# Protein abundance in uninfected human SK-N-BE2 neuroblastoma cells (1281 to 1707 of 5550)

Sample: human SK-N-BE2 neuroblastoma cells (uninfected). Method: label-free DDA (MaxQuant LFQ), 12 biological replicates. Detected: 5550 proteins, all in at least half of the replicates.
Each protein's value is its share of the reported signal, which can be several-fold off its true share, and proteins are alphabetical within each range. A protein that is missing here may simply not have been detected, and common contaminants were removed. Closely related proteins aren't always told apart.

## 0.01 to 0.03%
- AARSD1
- ABCF2
- ABHD10
- ACOT2
- ACP1
- ADI1
- AFG3L2
- AIMP2
- AK1
- AKAP1
- ALDH9A1
- ANK3
- ANXA7
- AP3B2
- APRT
- ARFGEF1
- ARHGEF2
- ATL2
- ATP1B1
- BCAS2
- BCCIP
- BRD2
- BTF3L4
- BYSL
- CARHSP1
- CARM1
- CARS1
- CAT
- CD44
- CDV3
- CHAMP1
- CHTOP
- CLPB
- CLPX
- CLUH
- CMSS1
- COPS3
- COPS4
- COQ8A
- COX6C
- CPT2
- CRIP2
- CRNKL1
- CRYZ
- CSTF3
- CTBP1
- CTCF
- CTNNBL1
- CUL1
- CUL3
- CUL4B
- CUL5
- CUTA
- DCAF13
- DCTPP1
- DDAH1
- DDAH2
- DDT/DDTL
- DDX41
- DDX54
- DDX56
- DFFA
- DHTKD1
- DHX36
- DIDO1
- DIMT1
- DIP2B
- DNAJB11
- DNAJC11
- DNAJC9
- DNTTIP2
- DOCK7
- DPF2
- DYNC1LI1
- ECI1
- ECPAS
- EDF1
- EEA1
- EIF1/EIF1B
- EIF1AY
- EIF2B1
- EIF2B3
- EIF2B4
- EMG1
- EPS15L1
- ESF1
- FAF2
- FAM107B
- FAM120A
- FAM98B
- FBLL1
- FKBP8
- FLAD1
- FLOT2
- FSD1
- FTH1
- FTO
- FXR2
- G6PD
- GAA
- GAPVD1
- GBA1
- GNAI2
- GNAI3
- GNPDA1
- GOLGB1
- GOLIM4
- GPAM
- GPHN
- GPS1
- GTF3C3
- GTF3C5
- GTPBP1
- HELLS
- HGS
- HIBCH
- HINT2
- HLTF
- HM13
- HMBS
- HNRNPH2
- HSD17B11
- IDE
- INF2
- ISOC1
- ITGB1
- JPT2
- KIF11
- KIF20A
- KIF23
- KIF2A
- KLC2
- KMT2A
- KPNA4
- KPNA6
- KRR1
- KYAT3
- LDHA
- LGALS3BP
- LMAN1
- LMAN2
- LNPK
- LSM4
- LYPLA1
- MAD2L1
- MAPK1
- MCCC2
- MCMBP
- MCTS1
- ME2
- MLEC
- MPHOSPH10
- MRPL11
- MRPL15
- MRPL3
- MRPL37
- MRPL39
- MRPL4
- MRPL45
- MRPL46
- MRPS27
- MSI2
- MTX1
- MXRA7
- MYDGF
- MYL6B
- NAA10
- NANS
- NAPA
- NAXE
- NCAPG
- NCAPH
- NCLN
- NCOA5
- NDUFA5
- NDUFB10
- NDUFB5
- NEFH
- NFIB
- NGDN
- NHP2
- NIPBL
- NKRF
- NOL10
- NOP10
- NOP14
- NOP16
- NPLOC4
- NRDC
- NSA2
- NUCB1
- NUDCD1
- NUP210
- NUP35
- NUP85
- NUSAP1
- OCIAD1
- OSBPL8
- OXCT1
- P4HA1
- PAPSS1
- PCM1
- PCNP
- PDCD5
- PDLIM3
- PDLIM4
- PFDN5
- PFDN6
- PHF5A
- PINX1
- PIR
- PITRM1
- PLAA
- PLIN3
- PLOD3
- PMPCB
- POLR2E
- POLRMT
- POR
- PPA2
- PPID
- PPIL1
- PPP1R10
- PPP1R7
- PPP5C
- PTCD3
- PTK7
- PTPN1
- PTRH2
- PUM1
- RAB3GAP2
- RACGAP1
- RAE1
- RAP1A
- RAP1GDS1
- RBFOX2
- RBM12
- RBM12B
- RBM3
- RBM34
- RCN1
- RFC5
- RIOX2
- RNF2
- RNF20
- RNF40
- RNPS1
- RPA2
- RPA3
- RPL39/RPL39P5
- RRBP1
- RRP1
- RRP9
- RTN3
- SACM1L
- SAE1
- SAR1A
- SCAMP1
- SCARB2
- SCG2
- SCRIB
- SEC13
- SEC23A
- SEC23B
- SEC24D
- SF3B4
- SF3B5
- SFXN3
- SGPL1
- SIN3A
- SKIC8
- SLC25A22
- SLC25A4
- SMARCA1
- SMCHD1
- SMS
- SNAP25
- SNRPB2
- SNX2
- SOD2
- SPCS2
- SRPK1
- SRPRA
- SRRM1
- SRSF11
- SSR4
- STAT3
- STRBP
- SUCLA2
- SUN2
- SUPV3L1
- SYNE1
- TAGLN3
- TARS2
- TBCE
- TBL1XR1
- TCF12
- TERF2IP
- TFG
- TIA1
- TIMM13
- TIPRL
- TM9SF3
- TMEM205
- TNPO2
- TOMM22
- TOMM34
- TRA2A
- TRIM4
- TRMT1
- TXNL1
- TXNRD1
- UBA3
- UBE2K
- UBXN1
- UGP2
- UQCRB
- UQCRFS1/UQCRFS1P1
- USO1
- USP10
- USP14
- USP39
- UTP6
- VBP1
- VGF
- VPS26B
- VPS29
- VRK1
- WDHD1
- WDR18
- WDR46
- WDR5
- WIZ
- XPOT
- ZC3HAV1
- ZMPSTE24

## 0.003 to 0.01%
- AATF
- ACSL4
- ADD2
- ANAPC7
- ANTXR1
- AP1M1
- ARF4
- ARL8A
- ARPC1A
- ASNS
- ATAD1
- ATM
- ATRX
- BLMH
- BLVRA
- BOD1L1
- BPTF
- BZW1
- CAPZA2
- CHAF1A
- CHAF1B
- CHD3
- CPSF2
- CTR9
- DHRS7
- EEF1E1
- ELP1
- EMC1
- FADS2
- FANCI
- GCDH
- GLG1
- GRHPR
- INTS3
- ISYNA1
- IVD
- KDM3B
- KIF22
- LAMB1
- LUC7L
- MBD3
- MEX3D
- MFAP1
- MLLT11
- MRPL19
- MRPL38
- MRPL44
- MRPS7
- MTX2
- MYG1
- NAA50
- NLE1
- NOP53
- NPM3
- NSD3
- NUP188
- OCIAD2
- PCYOX1
- PIN4
- PMVK
- PPP1R8
- PREB
- PREPL
- PRKRA
- PRPSAP2
- PTPA
- PTRHD1
- PYCR2
- RAD23A
- RAI1
- RCL1
- RFC1
- SAP18
- SEC24C
- SEC61B
- SEH1L
- SEPHS1
- SNRPC
- SRSF5
- SYT1
- TACO1
- THYN1
- TMEM43
- TRIP13
- UBXN7
- UFL1
- UQCRH
- VTA1
- ZC3H15
- ZNF207
- ZW10